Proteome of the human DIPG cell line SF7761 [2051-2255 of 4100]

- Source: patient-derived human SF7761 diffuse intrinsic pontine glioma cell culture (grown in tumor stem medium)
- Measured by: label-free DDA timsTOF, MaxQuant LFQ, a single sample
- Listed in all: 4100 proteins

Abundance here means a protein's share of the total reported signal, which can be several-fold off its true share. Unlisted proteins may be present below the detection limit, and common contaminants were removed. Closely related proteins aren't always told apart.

| gene name | accession | protein name | share (ppm) |
| --- | --- | --- | --- |
| GIT2 | Q14161 | ARF GTPase-activating protein GIT2 | 78 |
| CUL5 | Q93034 | Cullin-5 | 78 |
| TOLLIP | Q9H0E2 | Toll-interacting protein | 78 |
| BCCIP | Q9P287 | BRCA2 and CDKN1A-interacting protein | 78 |
| UXT | Q9UBK9 | Protein UXT | 78 |
| SUMO1 | P63165 | Small ubiquitin-related modifier 1 | 78 |
| PAF1 | Q8N7H5 | RNA polymerase II-associated factor 1 homolog | 78 |
| COPS5 | Q92905 | COP9 signalosome complex subunit 5 | 78 |
| GPR89B/GPR89A | P0CG08 | Golgi pH regulator B | 78 |
| MTOR | P42345 | Serine/threonine-protein kinase mTOR | 78 |
| AGAP1 | Q9UPQ3 | Arf-GAP with GTPase, ANK repeat and PH domain-containing protein 1 | 78 |
| GGPS1 | O95749 | Geranylgeranyl pyrophosphate synthase | 78 |
| CHPF | Q8IZ52 | Chondroitin sulfate synthase 2 | 78 |
| CDK11A | Q9UQ88 | Cyclin-dependent kinase 11A | 77 |
| NRCAM | Q92823 | Neuronal cell adhesion molecule | 77 |
| H1-0 | P07305 | Histone H1.0 | 77 |
| CHERP | Q8IWX8 | Calcium homeostasis endoplasmic reticulum protein | 77 |
| RCN2 | Q14257 | Reticulocalbin-2 | 77 |
| TIMMDC1 | Q9NPL8 | Complex I assembly factor TIMMDC1, mitochondrial | 77 |
| CSTF2 | P33240 | Cleavage stimulation factor subunit 2 | 77 |
| PRRC1 | Q96M27 | Protein PRRC1 | 77 |
| SUGT1 | Q9Y2Z0 | Protein SGT1 homolog | 77 |
| WDR77 | Q9BQA1 | Methylosome protein WDR77 | 77 |
| PPME1 | Q9Y570 | Protein phosphatase methylesterase 1 | 76 |
| MYL6B | P14649 | Myosin light chain 6B | 76 |
| DYNC1LI2 | O43237 | Cytoplasmic dynein 1 light intermediate chain 2 | 76 |
| AP1G1 | O43747 | AP-1 complex subunit gamma-1 | 76 |
| ATP6V0A2 | Q9Y487 | V-type proton ATPase 116 kDa subunit a 2 | 76 |
| MRPL9 | Q9BYD2 | Large ribosomal subunit protein bL9m | 76 |
| ARSB | P15848 | Arylsulfatase B | 76 |
| PGM3 | O95394 | Phosphoacetylglucosamine mutase | 76 |
| VPS4A | Q9UN37 | Vacuolar protein sorting-associated protein 4A | 76 |
| NCAPH | Q15003 | Condensin complex subunit 2 | 76 |
| ATP2B1 | P20020 | Plasma membrane calcium-transporting ATPase 1 | 76 |
| COL2A1 | P02458 | Collagen alpha-1(II) chain | 76 |
| LAMC1 | P11047 | Laminin subunit gamma-1 | 76 |
| MIPEP | Q99797 | Mitochondrial intermediate peptidase | 76 |
| TMEM63A | O94886 | Mechanosensitive cation channel TMEM63A | 76 |
| FLII | Q13045 | Protein flightless-1 homolog | 76 |
| MAPK9 | P45984 | Mitogen-activated protein kinase 9 | 76 |
| SMAD5 | Q99717 | Mothers against decapentaplegic homolog 5 | 75 |
| GALE | Q14376 | UDP-glucose 4-epimerase | 75 |
| VPS25 | Q9BRG1 | Vacuolar protein-sorting-associated protein 25 | 75 |
| RSRC2 | Q7L4I2 | Arginine/serine-rich coiled-coil protein 2 | 75 |
| SELENOH | Q8IZQ5 | Selenoprotein H | 75 |
| NAA15 | Q9BXJ9 | N-alpha-acetyltransferase 15, NatA auxiliary subunit | 75 |
| HDHD2 | Q9H0R4 | Haloacid dehalogenase-like hydrolase domain-containing protein 2 | 75 |
| KIDINS220 | Q9ULH0 | Kinase D-interacting substrate of 220 kDa | 75 |
| CMBL | Q96DG6 | Carboxymethylenebutenolidase homolog | 75 |
| GOSR2 | O14653 | Golgi SNAP receptor complex member 2 | 75 |
| STK4 | Q13043 | Serine/threonine-protein kinase 4 | 75 |
| UBE2M | P61081 | NEDD8-conjugating enzyme Ubc12 | 75 |
| MRPS18A | Q9NVS2 | Large ribosomal subunit protein mL66 | 75 |
| EXOSC6 | Q5RKV6 | Exosome complex component MTR3 | 75 |
| UBE2V2 | Q15819 | Ubiquitin-conjugating enzyme E2 variant 2 | 75 |
| NUP62 | P37198 | Nuclear pore glycoprotein p62 | 75 |
| CYP2U1 | Q7Z449 | Cytochrome P450 2U1 | 75 |
| FUCA1 | P04066 | Tissue alpha-L-fucosidase | 75 |
| KIF5C | O60282 | Kinesin heavy chain isoform 5C | 75 |
| GNPAT | O15228 | Dihydroxyacetone phosphate acyltransferase | 75 |
| RER1 | O15258 | Protein RER1 | 75 |
| DNAJC8 | O75937 | DnaJ homolog subfamily C member 8 | 74 |
| SRP54 | P61011 | Signal recognition particle subunit SRP54 | 74 |
| MT-ND4 | P03905 | NADH-ubiquinone oxidoreductase chain 4 | 74 |
| L2HGDH | Q9H9P8 | L-2-hydroxyglutarate dehydrogenase, mitochondrial | 74 |
| MBNL1 | Q9NR56 | Muscleblind-like protein 1 | 74 |
| DDX20 | Q9UHI6 | Probable ATP-dependent RNA helicase DDX20 | 74 |
| NTMT1 | Q9BV86 | N-terminal Xaa-Pro-Lys N-methyltransferase 1 | 74 |
| FUT8 | Q9BYC5 | Alpha-(1,6)-fucosyltransferase | 74 |
| SLC2A3/SLC2A14 | P11169 | Solute carrier family 2, facilitated glucose transporter member 3 | 74 |
| SCAMP1 | O15126 | Secretory carrier-associated membrane protein 1 | 74 |
| SYAP1 | Q96A49 | Synapse-associated protein 1 | 74 |
| FAM120A | Q9NZB2 | Constitutive coactivator of PPAR-gamma-like protein 1 | 74 |
| AQR | O60306 | RNA helicase aquarius | 74 |
| PLAA | Q9Y263 | Phospholipase A-2-activating protein | 74 |
| L3HYPDH | Q96EM0 | Trans-3-hydroxy-L-proline dehydratase | 74 |
| ASMTL | O95671 | Probable bifunctional dTTP/UTP pyrophosphatase/methyltransferase protein | 74 |
| RDH14 | Q9HBH5 | Retinol dehydrogenase 14 | 74 |
| COPE | O14579 | Coatomer subunit epsilon | 74 |
| GMPPA | Q96IJ6 | Mannose-1-phosphate guanylyltransferase regulatory subunit alpha | 74 |
| DPP3 | Q9NY33 | Dipeptidyl peptidase 3 | 74 |
| TM9SF2 | Q99805 | Transmembrane 9 superfamily member 2 | 74 |
| EXOC4 | Q96A65 | Exocyst complex component 4 | 73 |
| RAB4A | P20338 | Ras-related protein Rab-4A | 73 |
| SLC26A2 | P50443 | Sulfate transporter | 73 |
| JAM2 | P57087 | Junctional adhesion molecule B | 73 |
| RCOR1 | Q9UKL0 | REST corepressor 1 | 73 |
| HACD2 | Q6Y1H2 | Very-long-chain (3R)-3-hydroxyacyl-CoA dehydratase 2 | 73 |
| XXYLT1 | Q8NBI6 | Xyloside xylosyltransferase 1 | 73 |
| RTN4IP1 | Q8WWV3 | NAD(P)H oxidoreductase RTN4IP1, mitochondrial | 73 |
| NSFL1C | Q9UNZ2 | NSFL1 cofactor p47 | 73 |
| FAF1 | Q9UNN5 | FAS-associated factor 1 | 73 |
| CHAMP1 | Q96JM3 | Chromosome alignment-maintaining phosphoprotein 1 | 73 |
| ACBD5 | Q5T8D3 | Acyl-CoA-binding domain-containing protein 5 | 73 |
| IFT27 | Q9BW83 | Intraflagellar transport protein 27 homolog | 73 |
| THOC2 | Q8NI27 | THO complex subunit 2 | 73 |
| LTN1 | O94822 | E3 ubiquitin-protein ligase listerin | 73 |
| RPS13 | P62277 | Small ribosomal subunit protein uS15 | 73 |
| PXN | P49023 | Paxillin | 73 |
| HPSE | Q9Y251 | Heparanase | 72 |
| TXNRD2 | Q9NNW7 | Thioredoxin reductase 2, mitochondrial | 72 |
| PCYT2 | Q99447 | Ethanolamine-phosphate cytidylyltransferase | 72 |
| MED1 | Q15648 | Mediator of RNA polymerase II transcription subunit 1 | 72 |
| EMC7 | Q9NPA0 | Endoplasmic reticulum membrane protein complex subunit 7 | 72 |
| ANKFY1 | Q9P2R3 | Rabankyrin-5 | 72 |
| TMBIM6 | P55061 | Bax inhibitor 1 | 72 |
| AP3B2 | Q13367 | AP-3 complex subunit beta-2 | 72 |
| SNU13 | P55769 | NHP2-like protein 1 | 72 |
| S100A13 | Q99584 | Protein S100-A13 | 72 |
| WDR36 | Q8NI36 | WD repeat-containing protein 36 | 72 |
| TXNIP | Q9H3M7 | Thioredoxin-interacting protein | 72 |
| PTPMT1 | Q8WUK0 | Phosphatidylglycerophosphatase and protein-tyrosine phosphatase 1 | 71 |
| ZNF638 | Q14966 | Zinc finger protein 638 | 71 |
| PTCD3 | Q96EY7 | Small ribosomal subunit protein mS39 | 71 |
| ATP6V1C1 | P21283 | V-type proton ATPase subunit C 1 | 71 |
| SNX5 | Q9Y5X3 | Sorting nexin-5 | 71 |
| NAPB | Q9H115 | Beta-soluble NSF attachment protein | 71 |
| GPRC5B | Q9NZH0 | G-protein coupled receptor family C group 5 member B | 71 |
| LCLAT1 | Q6UWP7 | Lysocardiolipin acyltransferase 1 | 71 |
| AFG3L2 | Q9Y4W6 | Mitochondrial inner membrane m-AAA protease component AFG3L2 | 71 |
| ATP6V0C | P27449 | V-type proton ATPase 16 kDa proteolipid subunit c | 70 |
| PREB | Q9HCU5 | Guanine nucleotide-exchange factor SEC12 | 70 |
| GTF3C5 | Q9Y5Q8 | General transcription factor 3C polypeptide 5 | 70 |
| NENF | Q9UMX5 | Neudesin | 70 |
| SEPTIN5 | Q99719 | Septin-5 | 70 |
| MRPL23 | Q16540 | Large ribosomal subunit protein uL23m | 70 |
| GALNT1 | Q10472 | Polypeptide N-acetylgalactosaminyltransferase 1 | 70 |
| USP47 | Q96K76 | Ubiquitin carboxyl-terminal hydrolase 47 | 70 |
| NUP88 | Q99567 | Nuclear pore complex protein Nup88 | 70 |
| EIF2B5 | Q13144 | Translation initiation factor eIF2B subunit epsilon | 70 |
| DDX47 | Q9H0S4 | Probable ATP-dependent RNA helicase DDX47 | 70 |
| HTT | P42858 | Huntingtin | 70 |
| SV2A | Q7L0J3 | Synaptic vesicle glycoprotein 2A | 70 |
| TFCP2 | Q12800 | Alpha-globin transcription factor CP2 | 70 |
| BRD4 | O60885 | Bromodomain-containing protein 4 | 70 |
| RETREG3 | Q86VR2 | Reticulophagy regulator 3 | 70 |
| UTP20 | O75691 | Small subunit processome component 20 homolog | 70 |
| NRP1 | O14786 | Neuropilin-1 | 70 |
| TKFC | Q3LXA3 | Triokinase/FMN cyclase | 70 |
| GRB2 | P62993 | Growth factor receptor-bound protein 2 | 69 |
| DCPS | Q96C86 | m7GpppX diphosphatase | 69 |
| CHMP7 | Q8WUX9 | Charged multivesicular body protein 7 | 69 |
| PAXX | Q9BUH6 | Protein PAXX | 69 |
| AKT1 | P31749 | RAC-alpha serine/threonine-protein kinase | 69 |
| GLCCI1 | Q86VQ1 | Glucocorticoid-induced transcript 1 protein | 69 |
| NDUFAF2 | Q8N183 | NADH dehydrogenase [ubiquinone] 1 alpha subcomplex assembly factor 2 | 69 |
| ILKAP | Q9H0C8 | Integrin-linked kinase-associated serine/threonine phosphatase 2C | 69 |
| RPS6 | P62753 | Small ribosomal subunit protein eS6 | 69 |
| ERMP1 | Q7Z2K6 | Endoplasmic reticulum metallopeptidase 1 | 69 |
| YTHDF2 | Q9Y5A9 | YTH domain-containing family protein 2 | 69 |
| HMCES | Q96FZ2 | Abasic site processing protein HMCES | 69 |
| SORBS1 | Q9BX66 | Sorbin and SH3 domain-containing protein 1 | 69 |
| EXOSC3 | Q9NQT5 | Exosome complex component RRP40 | 69 |
| GIT1 | Q9Y2X7 | ARF GTPase-activating protein GIT1 | 69 |
| SART1 | O43290 | U4/U6.U5 tri-snRNP-associated protein 1 | 69 |
| NUP43 | Q8NFH3 | Nucleoporin Nup43 | 69 |
| TMTC3 | Q6ZXV5 | Protein O-mannosyl-transferase TMTC3 | 69 |
| CDC5L | Q99459 | Cell division cycle 5-like protein | 69 |
| ZC3HAV1 | Q7Z2W4 | Zinc finger CCCH-type antiviral protein 1 | 68 |
| POGLUT1 | Q8NBL1 | Protein O-glucosyltransferase 1 | 68 |
| WTAP | Q15007 | Pre-mRNA-splicing regulator WTAP | 68 |
| WDR5 | P61964 | WD repeat-containing protein 5 | 68 |
| BCKDHA | P12694 | 2-oxoisovalerate dehydrogenase subunit alpha, mitochondrial | 68 |
| MAGOHB/MAGOH | Q96A72 | Protein mago nashi homolog 2 | 68 |
| LSM3 | P62310 | U6 snRNA-associated Sm-like protein LSm3 | 68 |
| SH3PXD2B | A1X283 | SH3 and PX domain-containing protein 2B | 68 |
| WDR26 | Q9H7D7 | WD repeat-containing protein 26 | 68 |
| SEC24D | O94855 | Protein transport protein Sec24D | 68 |
| DOLK | Q9UPQ8 | Dolichol kinase | 68 |
| SEPTIN10 | Q9P0V9 | Septin-10 | 68 |
| ALAD | P13716 | Delta-aminolevulinic acid dehydratase | 68 |
| ANXA1 | P04083 | Annexin A1 | 68 |
| GTF2F2 | P13984 | General transcription factor IIF subunit 2 | 68 |
| SALL1 | Q9NSC2 | Sal-like protein 1 | 68 |
| RBM17 | Q96I25 | Splicing factor 45 | 68 |
| ARF4 | P18085 | ADP-ribosylation factor 4 | 68 |
| CPD | O75976 | Carboxypeptidase D | 68 |
| SLC25A22 | Q9H936 | Mitochondrial glutamate carrier 1 | 68 |
| SRP72 | O76094 | Signal recognition particle subunit SRP72 | 68 |
| NOP9 | Q86U38 | Nucleolar protein 9 | 68 |
| WDFY1 | Q8IWB7 | WD repeat and FYVE domain-containing protein 1 | 68 |
| ABCB8 | Q9NUT2 | Mitochondrial potassium channel ATP-binding subunit | 68 |
| BCAP31 | P51572 | B-cell receptor-associated protein 31 | 68 |
| CARMIL1 | Q5VZK9 | F-actin-uncapping protein LRRC16A | 67 |
| RAP1GDS1 | P52306 | Rap1 GTPase-GDP dissociation stimulator 1 | 67 |
| CETN2 | P41208 | Centrin-2 | 67 |
| VPS26B | Q4G0F5 | Vacuolar protein sorting-associated protein 26B | 67 |
| APOE | P02649 | Apolipoprotein E | 67 |
| TSR1 | Q2NL82 | Pre-rRNA-processing protein TSR1 homolog | 67 |
| DFFA | O00273 | DNA fragmentation factor subunit alpha | 67 |
| CYB5A | P00167 | Cytochrome b5 | 67 |
| RPL13 | P26373 | Large ribosomal subunit protein eL13 | 67 |
| PCBD1 | P61457 | Pterin-4-alpha-carbinolamine dehydratase | 67 |
| TUSC3 | Q13454 | Dolichyl-diphosphooligosaccharide--protein glycosyltransferase subunit TUSC3 | 67 |
| ADISSP | Q9GZN8 | Adipose-secreted signaling protein | 67 |
| PPIG | Q13427 | Peptidyl-prolyl cis-trans isomerase G | 67 |
| SLC4A7 | Q9Y6M7 | Sodium bicarbonate cotransporter 3 | 67 |
| SIGMAR1 | Q99720 | Sigma non-opioid intracellular receptor 1 | 67 |
| GAK | O14976 | Cyclin-G-associated kinase | 67 |
| BAG5 | Q9UL15 | BAG family molecular chaperone regulator 5 | 67 |
| ITPR2 | Q14571 | Inositol 1,4,5-trisphosphate-gated calcium channel ITPR2 | 67 |
| POGK | Q9P215 | Pogo transposable element with KRAB domain | 67 |
| SMC3 | Q9UQE7 | Structural maintenance of chromosomes protein 3 | 67 |
| RRAGA/RRAGB | Q7L523 | Ras-related GTP-binding protein A | 67 |
| CTNNA2 | P26232 | Catenin alpha-2 | 67 |